== XP_020946556 protein canopy homolog 2 isoform X1, Sus scrofa ==

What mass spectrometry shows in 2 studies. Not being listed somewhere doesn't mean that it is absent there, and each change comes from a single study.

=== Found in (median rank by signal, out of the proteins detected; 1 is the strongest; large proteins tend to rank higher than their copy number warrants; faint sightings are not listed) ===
- adenohypophysis	no. 280 of 2600 (1 study)
- liver	no. 500 of 1500 (1 study)

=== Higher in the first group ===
- GHR knockout vs wild type, in adenohypophysis of 6-month-old pigs: 2.4× (n=4)